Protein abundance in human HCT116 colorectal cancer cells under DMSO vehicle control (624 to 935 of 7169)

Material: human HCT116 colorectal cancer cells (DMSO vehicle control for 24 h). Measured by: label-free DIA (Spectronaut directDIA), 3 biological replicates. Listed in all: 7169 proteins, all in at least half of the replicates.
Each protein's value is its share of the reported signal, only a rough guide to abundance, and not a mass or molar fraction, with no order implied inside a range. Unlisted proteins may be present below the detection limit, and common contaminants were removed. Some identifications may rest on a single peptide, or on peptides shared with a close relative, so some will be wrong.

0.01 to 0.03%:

  AARS1
  ABCC11
  ACADVL
  ACAT2
  ACOT9
  ACSL3
  ACTL6A
  ADAM19
  ADAR
  ADK
  ADSL
  AHNAK
  AIFM1
  AKR1B1
  AKR7A2
  ALDH18A1
  ALDH9A1
  ALDOC
  ALYREF
  ANP32B
  ANXA6
  AP2A1
  AP2M1
  AP3S1
  API5
  APMAP
  ARCN1
  ARHGEF12
  ARL8A
  ARPC3
  ASH1L
  ATAD3A
  ATP6V1A
  ATXN10
  BCLAF1
  BLVRA
  BOP1
  BRI3BP
  BRIX1
  BTF3
  BZW2
  C10orf67
  CACNA2D1
  CAD
  CALU
  CAPRIN1
  CCAR2
  CDK2
  CEPT1
  CKAP4
  CLUH
  CNDP2
  CNOT1
  COMMD9
  COPA
  COPB1
  COPG1
  CPSF6
  CPSF7
  CSNK2A1
  CSNK2B
  CTBP1
  CTNNA1
  CTNND1
  CTTN
  CYB5R3
  CYC1
  CYCS
  DAP3
  DAZAP1
  DCAF13
  DDX42
  DDX6
  DERL1
  DHX30
  DHX33
  DKC1
  DLD
  DNAJB11
  DNM1L
  DPCD
  DPM1
  DR1
  DSP
  DYNC1LI2
  EIF2A
  EIF3F
  EIF3H
  EIF4A2
  EIF4E
  EIF5B
  ENOPH1
  ERLIN1
  ERO1A
  ERP29
  ESYT1
  EWSR1
  FAM162A
  FAM3C
  FARSA
  FARSB
  FAU
  FDPS
  FDXR
  FOXK2
  FUBP3
  FUS
  FXR1
  GALE
  GDI1
  GEMIN5
  GET3
  GFPT1
  GFUS
  GLG1
  GNA11
  GNAI1
  GNAI2
  GNL3
  GRSF1
  GTF2I
  HACD3
  HADHA
  HADHB
  HAT1
  HEXB
  HLA-C
  HMGB1
  HNRNPR
  HNRNPUL2
  HP1BP3
  HSD17B10
  HUWE1
  IARS1
  IARS2
  IDE
  IGF2R
  INTS2
  IPO7
  ISOC1
  ITGB4
  JUP
  KCTD15
  KHDRBS1
  KHSRP
  KPNA6
  KRR1
  LARP1
  LARS1
  LBR
  LDHAL6B
  LETM1
  LMAN2
  LONP1
  LUC7L2
  LUC7L3
  MAD2L1
  MAP2K2
  MAPK1
  MAPRE1
  MDH1
  MDN1
  ME1
  MRPS2
  MRPS22
  MRTO4
  MSH2
  MT-CO2
  MTDH
  MTREX
  MYG1
  MYH14
  MYO1C
  NDUFA9
  NDUFB11
  NDUFS1
  NFKB2
  NMT1
  NOLC1
  NSF
  NUDT21
  NUDT5
  NUP133
  NUP210
  OSTF1
  PAFAH1B1
  PAFAH1B2
  PAFAH1B3
  PARP1
  PARS2
  PCBD1
  PDCD11
  PEDS1-UBE2V1
  PES1
  PFDN2
  PGM1
  PGM2
  PLOD1
  PNP
  PNPT1
  POLDIP2
  PPA2
  PPAT
  PPM1G
  PPP1CC
  PPP2CA
  PRPF6
  PRPS1
  PSIP1
  PSMA6
  PSMB4
  PSMC3
  PSMC5
  PSMD1
  PSMD13
  PSMD3
  PSMD6
  PSME3
  PTCD3
  PTDSS1
  PTPA
  PYCR2
  PYGB
  PYROXD2
  RAB10
  RAB13
  RAB2A
  RALY
  RAP1B
  RBMX
  RFC2
  RFC4
  RFC5
  RGPD5
  RNF214
  RNH1
  RNPEP
  RPL10
  RPL26
  RPL38
  RRM2
  RRP12
  RRP36
  RRP9
  RTN4
  S100A13
  S100A16
  SAFB
  SAR1B
  SDHA
  SEC13
  SEPTIN2
  SEPTIN7
  SERPINB1
  SF3A1
  SF3B2
  SLC25A10
  SLC25A24
  SLIT1
  SMC4
  SMCHD1
  SNRPB/SNRPN
  SNRPD2
  SNU13
  SOD1
  SPR
  SRPRB
  SRSF3
  SRSF4
  SSB
  STRAP
  STT3A
  STT3B
  STX10
  TARDBP
  TBCD
  TBL3
  TFG
  THRAP3
  TMEM109
  TMEM33
  TMSB4X
  TMX1
  TNPO1
  TOMM40
  TOR1AIP1
  TPR
  TRA2B
  TSFM
  TTLL12
  TUBAL3
  TWF1
  TXNDC17
  TXNL1
  U2SURP
  UCHL5
  UGDH
  UMPS
  UPF1
  UQCRC1
  UQCRFS1
  USO1
  USP10
  USP39
  USP5
  UTP18
  VAPA
  VPS29
  WDR1
  WDR36
  YARS1
  ZFR